== Dynamin 2 (DNM2) in Canis lupus [E2RNC3] ==

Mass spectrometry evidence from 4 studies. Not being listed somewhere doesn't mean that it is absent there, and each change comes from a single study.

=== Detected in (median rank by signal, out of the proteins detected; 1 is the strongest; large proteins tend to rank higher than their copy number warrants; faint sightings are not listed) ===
• mammary tumor; rank 630 of 2000 (1 study)
• endothelial colony-forming cells; rank 1500 of 7200 (1 study)

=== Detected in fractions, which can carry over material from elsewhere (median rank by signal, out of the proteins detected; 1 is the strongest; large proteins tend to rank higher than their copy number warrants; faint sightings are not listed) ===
• proximal colon, mucus; rank 620 of 3200 (1 study)
• dog uterine stromal cells, extracellular vesicles; rank 540 of 2200 (1 study)
• distal colon, mucus; rank 710 of 3600 (1 study)
• ileum, mucus; rank 750 of 3100 (1 study)
• jejunum, mucus; rank 840 of 3500 (1 study)
• duodenum, mucus; rank 990 of 3300 (1 study)